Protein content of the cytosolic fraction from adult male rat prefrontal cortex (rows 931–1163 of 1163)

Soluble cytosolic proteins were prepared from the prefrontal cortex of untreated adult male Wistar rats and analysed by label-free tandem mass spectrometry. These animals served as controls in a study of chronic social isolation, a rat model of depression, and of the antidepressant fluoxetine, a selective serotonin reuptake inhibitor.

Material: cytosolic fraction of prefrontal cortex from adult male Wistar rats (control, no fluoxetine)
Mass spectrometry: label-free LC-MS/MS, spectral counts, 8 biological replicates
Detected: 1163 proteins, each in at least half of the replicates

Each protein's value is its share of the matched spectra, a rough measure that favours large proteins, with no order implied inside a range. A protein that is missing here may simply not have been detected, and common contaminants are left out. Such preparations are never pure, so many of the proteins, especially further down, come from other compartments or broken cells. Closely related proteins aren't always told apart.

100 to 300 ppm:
Acadm [P08503]: annotated in: mitochondrion; Acads [P15651]: annotated in: mitochondrion; Adgrl1 [O88917]: annotated in: cell membrane and cell projection; Adhfe1 [Q4QQW3]: annotated in: mitochondrion; Anp32b [Q9EST6]: annotated in: nucleus; Anxa5 [P14668]; Arfip2 [Q6AY65]: annotated in: Golgi; Atp2b2 [P11506]: annotated in: cell membrane and synapse; Baiap2 [Q6GMN2]: annotated in: cytoplasm and membrane; Bles03 [Q566Q8]; Bzw1 [Q6P7P5]; Ca1 [B0BNN3]: annotated in: cytoplasm; Cadm1 [Q6AYP5]: annotated in: cell membrane and synapse; Cend1 [Q5FVI4]: annotated in: membrane; Chkb [O54783]; Clic1 [Q6MG61]: annotated in: nucleus and cytoplasm; Clip2 [O55156]: annotated in: cytoplasm and cytoskeleton; Clstn1 [Q6Q0N0]: annotated in: postsynaptic cell membrane and endoplasmic reticulum; Cntn2 [P22063]: annotated in: cell membrane; Cox5b [P12075]: annotated in: mitochondrion; Cpt2 [P18886]: annotated in: mitochondrion; Csde1 [P18395]: annotated in: cytoplasm and stress granule; Dcxr [Q920P0]: annotated in: membrane; Dnm2 [P39052]: annotated in: cytoplasm and cytoskeleton; Dpy30 [Q8K3E7]: annotated in: nucleus and Golgi; Dync1i1 [Q63100]: annotated in: cytoplasm and chromosome; Dync1li1 [Q9QXU8]: annotated in: cytoplasm and chromosome; Eif2s3y/Eif2s3 [C9WPN6]; Gclm [P48508].
Gga3 [A0A0G2JV04]: annotated in: Golgi and endosome membrane; Ggps1 [Q6F596]: annotated in: cytoplasm and perinuclear region; Gsk3b [P18266]: annotated in: cytoplasm and nucleus; H1-6/H1-4 [P06349]: annotated in: nucleus and chromosome; Hadha [Q64428]: annotated in: mitochondrion; Hdgfl3 [Q923W4]: annotated in: nucleus; Hnrnpf [Q794E4]: annotated in: nucleus and nucleoplasm; Homer1 [Q9Z214]: annotated in: cytoplasm and postsynaptic density; Hpcal1 [P62749]: annotated in: membrane; Hspa2 [P14659]: annotated in: cytoplasm and cytoskeleton; Igh-1a [P20761]; Impdh2 [E9PU28]: annotated in: cytoplasm and nucleus; Mag [P07722]: annotated in: cell membrane and membrane raft; Magi1 [Q4L1J4]: annotated in: cell junction and tight junction; Metap2 [P38062]: annotated in: cytoplasm; Ndrg3 [Q6AYR2]; Padi2 [P20717]: annotated in: cytoplasm; Paics [P51583]; Pcbd1 [P61459]: annotated in: cytoplasm and nucleus; Pcp4 [P63055]; Pmpcb [Q03346]: annotated in: mitochondrion; Ppp1r11 [Q6MFY6]; Ppp1r9b [O35274]: annotated in: cytoplasm and cytoskeleton; Prmt1 [Q63009]: annotated in: nucleus and nucleoplasm; Prrt2 [D3ZFB6]: annotated in: cell membrane and presynaptic cell membrane; Pter [Q63530]: annotated in: cytoplasm and cytosol; Rab35 [Q5U316]: annotated in: cell membrane and membrane; Rplp2 [P02401]; Rps12 [P63324]: annotated in: nucleus and nucleolus.
Rps9 [P29314]: annotated in: cytoplasm and nucleus; Scg5 [P27682]: annotated in: secreted; Sdhb [P21913]: annotated in: mitochondrion; Tpp1 [Q9EQV6]: annotated in: lysosome and melanosome; Txndc12 [Q498E0]: annotated in: endoplasmic reticulum; Ubac1 [Q5XIR9]: annotated in: cytoplasm; Ube2d3/Ube2d2/Ube2d2b [P61078]: annotated in: cell membrane and endosome membrane; Ufd1 [Q9ES53]: annotated in: nucleus and cytoplasm; Uqcrc2 [P32551]: annotated in: mitochondrion; Wdr7 [Q9ERH3].

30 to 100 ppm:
Acaa2 [P13437]: annotated in: mitochondrion; Acadvl [P45953]: annotated in: mitochondrion; Acan [P07897]: annotated in: secreted and extracellular space; Adi1 [Q562C9]: annotated in: cytoplasm and nucleus; Ak2 [P29410]: annotated in: mitochondrion; Appl2 [B4F779]: annotated in: early endosome membrane and nucleus; Arl2 [O08697]: annotated in: mitochondrion and cytoplasm; Arpc5 [Q4KLF8]: annotated in: cytoplasm and cytoskeleton; Atox1 [Q9WUC4]; Atp2b1/Atp2b3 [P11505]: annotated in: cell membrane and basolateral cell membrane; Auh [F1LU71]: annotated in: mitochondrion; Bag5 [Q5QJC9]; Bax [Q63690]: annotated in: mitochondrion and cytoplasm; Bcas1 [Q3ZB98]: annotated in: cytoplasm; Bckdhb [P35738]: annotated in: mitochondrion; Bdh1 [P29147]: annotated in: mitochondrion; Brox [Q4V8K5]: annotated in: nucleus; Brsk1 [B2DD29]: annotated in: cytoplasm and nucleus; Brsk2 [D3ZML2]: annotated in: cytoplasm and cytoskeleton; Cald1 [Q62736]: annotated in: cytoplasm and cytoskeleton; Camkk1 [P97756]: annotated in: cytoplasm and nucleus; Capn2 [Q07009]: annotated in: cytoplasm and cell membrane; Capns1 [Q64537]: annotated in: cytoplasm and cell membrane; Casp3 [P55213]: annotated in: cytoplasm; Cast [P27321]; Ccnl2 [Q5I0H5]: annotated in: nucleus and nucleoplasm; Cd47 [P97829]: annotated in: cell membrane; Cdk5rap2 [Q9JLH5]: annotated in: cytoplasm and cytoskeleton; Cfap36 [Q4V8E4]: annotated in: nucleus and cytoplasm.
Chga [P10354]: annotated in: cytoplasmic vesicle and secretory vesicle; Chordc1 [D4A4T9]; Coq9 [Q68FT1]: annotated in: mitochondrion; Crip2 [P36201]; Crtc1 [Q157S1]: annotated in: cytoplasm and nucleus; Cryz [Q6AYT0]: annotated in: cytoplasm; Csk/Matk [P32577]: annotated in: cytoplasm and cell membrane; Ctnnb1 [Q9WU82]: annotated in: cytoplasm and nucleus; Ctps2 [Q5U2N0]; Ctss [Q02765]: annotated in: lysosome and secreted; Cyth2 [P63035]: annotated in: cell membrane and cytoplasm; Dbn1 [Q07266]: annotated in: cytoplasm and cell projection; Dctn4 [Q9QUR2]: annotated in: cytoplasm and cytoskeleton; Dhps [Q6AY53]; Dhtkd1 [Q4KLP0]: annotated in: mitochondrion; Dnah1 [Q63164]: annotated in: cytoplasm and cytoskeleton; Dnajc5 [P60905]: annotated in: cytoplasm and cytosol; Dnph1 [O35820]: annotated in: cytoplasm and nucleus; Ehd2/Ehd1 [Q4V8H8]: annotated in: cell membrane and membrane; Eif3b [Q4G061]: annotated in: cytoplasm and stress granule; Eif3c [B5DFC8]: annotated in: cytoplasm; Eif3d [Q6AYK8]: annotated in: cytoplasm; Eif3i [B0BNA7]: annotated in: cytoplasm; Eipr1 [Q5PPK9]: annotated in: Golgi; Elp2 [Q496Z0]: annotated in: cytoplasm and nucleus; Erap1 [Q9JJ22]: annotated in: endoplasmic reticulum; Farsa [Q505J8]: annotated in: cytoplasm; Fat2 [O88277]: annotated in: cell membrane and cell junction; Fbxo6 [Q923V4]: annotated in: cytoplasm.
Fbxo7 [Q68FS3]: annotated in: cytoplasm and nucleus; Fnta [Q04631]; Gas7 [O55148]: annotated in: cytoplasm; Gfm1 [Q07803]: annotated in: mitochondrion; Gna11 [Q9JID2]: annotated in: cell membrane and cytoplasm; Gnb4/Gnb3 [O35353]; Gng7 [P43425]: annotated in: cell membrane; Grk2/Grk3 [P26817]: annotated in: cytoplasm and cell membrane; Hint3 [Q8K3P7]: annotated in: cytoplasm and nucleus; Hp1bp3 [Q6P747]: annotated in: nucleus and chromosome; Hsbp1 [Q8K3X8]: annotated in: nucleus; Hsdl2 [Q4V8F9]: annotated in: peroxisome and mitochondrion; Hspb6 [P97541]: annotated in: cytoplasm and nucleus; Igbp1 [O08836]: annotated in: cytoplasm; Kars1 [Q5XIM7]: annotated in: cytoplasm and cytosol; Khsrp [Q99PF5]: annotated in: nucleus and cytoplasm; Kif2b/Kif2a [Q5XI51]: annotated in: cytoplasm and cytoskeleton; L1cam [Q05695]: annotated in: cell membrane and cell projection; Lgi1 [Q8K4Y5]: annotated in: secreted and synapse; Lin7c [Q792I0]: annotated in: cell membrane and basolateral cell membrane; Lrp1 [G3V928]: annotated in: cell membrane and membrane; Lrrc57 [Q5FVI3]: annotated in: membrane; Lypla1 [P70470]: annotated in: cytoplasm and cell membrane; Macrod1 [Q8K4G6]: annotated in: nucleus; Map2k2 [P36506]: annotated in: cytoplasm and membrane; Marcksl1 [Q9EPH2]: annotated in: cytoplasm and cytoskeleton; Mcts1 [Q4G009]: annotated in: cytoplasm; Mesd [Q5U2R7]: annotated in: endoplasmic reticulum; Mink1 [F1LP90]: annotated in: cytoplasm and postsynaptic density.
Mpp3 [O88954]: annotated in: apical cell membrane and cell membrane; Ndrg1 [Q6JE36]: annotated in: cytoplasm and cytosol; Ndufaf4 [Q9NQR8]: annotated in: mitochondrion and membrane; Ndufaf5 [B2GV71]: annotated in: mitochondrion; Nedd4 [Q62940]: annotated in: cytoplasm and nucleus; Nfs1 [Q99P39]: annotated in: mitochondrion and cytoplasm; Niban2 [B4F7E8]: annotated in: cytoplasm and cytosol; Nol3 [Q62881]: annotated in: cytoplasm and mitochondrion; Nploc4 [Q9ES54]: annotated in: cytoplasm and cytosol; Npr3 [P41740]: annotated in: cell membrane; Nrdc [P47245]: annotated in: mitochondrion and cell projection; Nrxn1 [Q63372]: annotated in: presynaptic cell membrane; Nudcd2 [Q5M823]: annotated in: chromosome and centromere; Nudt4 [Q99MY2]: annotated in: cytoplasm; Olfm1 [Q62609]: annotated in: secreted and synapse; Oplah [P97608]: annotated in: cytoplasm and cytosol; Osgep [Q9WVS2]: annotated in: cytoplasm and nucleus; Ostf1 [Q6P686]: annotated in: cytoplasm; Pank4 [Q923S8]: annotated in: cytoplasm; Pclo [Q9JKS6]: annotated in: presynaptic active zone; Pex19 [Q9QYU1]: annotated in: cytoplasm and peroxisome; Plcl1 [Q62688]: annotated in: cytoplasm; Pnck [O70150]: annotated in: cytoplasm and nucleus; Ppp2r5b [Q80W83]: annotated in: cytoplasm; Prdx4 [Q9Z0V5]: annotated in: cytoplasm and endoplasmic reticulum; Prkca/Prkcb [P05696]: annotated in: cytoplasm and cell membrane; Prkce [P09216]: annotated in: cytoplasm and cytoskeleton; Prpf19 [Q9JMJ4]: annotated in: nucleus and nucleoplasm; Prpsap1 [Q63468].
Prrc1 [Q3T1I4]: annotated in: Golgi and cytoplasm; Psmd9 [Q9WTV5]; Psph [Q5M819]: annotated in: cytoplasm and cytosol; Ptbp2 [Q66H20]: annotated in: nucleus; Ptma [P06302]: annotated in: nucleus; Ptpn23 [O88902]: annotated in: nucleus and cytoplasm; Q642A4 (UPF0598 protein C8orf82 homolog); Qrsl1 [Q5FWT5]: annotated in: mitochondrion; Rab3gap2 [Q5U1Z0]: annotated in: cytoplasm and endoplasmic reticulum; Rabggtb [Q08603]; Rap2b [P61227]: annotated in: recycling endosome membrane; Rars1 [P40329]: annotated in: cytoplasm and cytosol; Rasa1 [P50904]: annotated in: cytoplasm; Rbp1 [P02696]: annotated in: cytoplasm and lipid droplet; Renbp [P51607]; Rheb [Q62639]: annotated in: endomembrane system and lysosome; Rhob [P62747]: annotated in: late endosome membrane and cell membrane; Rnmt [Q5U2U7]: annotated in: nucleus; Rps8 [P62243]: annotated in: cytoplasm and membrane; Rraga/RragB [Q63486]: annotated in: cytoplasm and nucleus; Rtn1 [Q64548]: annotated in: endoplasmic reticulum and Golgi; Rwdd1 [Q99ND9]; Sardh [Q64380]: annotated in: mitochondrion; Scg2 [P10362]: annotated in: secreted; Serpinb1a [Q4G075]: annotated in: secreted and cytoplasm; Serpini1 [Q9JLD2]: annotated in: secreted and cytoplasmic vesicle; Sh3glb1 [Q6AYE2]: annotated in: cytoplasm and Golgi; Shroom2 [Q7TP36]: annotated in: apical cell membrane and cell junction; Shtn1 [A0MZ67]: annotated in: perikaryon and cell projection.
Siae [P82450]: annotated in: lysosome; Slk [O08815]: annotated in: cytoplasm; Snrpb/Snrpn [P17136]: annotated in: cytoplasm and cytosol; Ssb [P38656]: annotated in: nucleus; Stk39 [O88506]: annotated in: cytoplasm and nucleus; Stxbp5 [Q9WU70]: annotated in: cytoplasm and cell membrane; Sult1d1 [G3V9R3]: annotated in: cytoplasm; Sumo1 [Q5I0H3]: annotated in: nucleus and cytoplasm; Synrg [Q9JKC9]: annotated in: cytoplasm and Golgi; Taco1 [B2RYT9]: annotated in: mitochondrion; Timm8a [Q9WVA1]: annotated in: mitochondrion; Tppp3 [Q5PPN5]: annotated in: cytoplasm and cytoskeleton; Uqcrfs1 [P20788]: annotated in: mitochondrion; Urod [P32362]: annotated in: cytoplasm and cytosol; Usp46 [F1M625]: annotated in: cytoplasm; Vcpip1 [Q8CF97]: annotated in: nucleus and cytoplasm; Vgf [P20156]: annotated in: secreted and cytoplasmic vesicle; Wasf1 [Q5BJU7]: annotated in: cytoplasm and cytoskeleton; Wdr77 [Q4QR85]: annotated in: nucleus and cytoplasm; Yes1/Hck/Lyn/… [F1LM93]: annotated in: cell membrane and cytoplasm.